Chaetomium thermophilum CTHT_0001030 (Thioredoxin domain-containing protein)

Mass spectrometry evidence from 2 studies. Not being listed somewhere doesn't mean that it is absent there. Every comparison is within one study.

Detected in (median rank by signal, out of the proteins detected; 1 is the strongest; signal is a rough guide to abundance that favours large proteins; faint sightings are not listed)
cultured cells [rank 1900 of 5000 (1 study)]

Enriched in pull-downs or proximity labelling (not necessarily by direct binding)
SND3-TwinStrep/CCDC47-FLAG pull-down vs wild-type control pull-down [anti-FLAG pull-downs from Chaetomium thermophilum membranes]: 6.1x (n=4)
SND3-TwinStrep/CCDC47-FLAG pull-down vs wild-type control pull-down, both in the ribosome-pellet fraction [ribosome-pellet fraction of anti-FLAG pull-downs from Chaetomium thermophilum membranes]: 2.7x (n=4)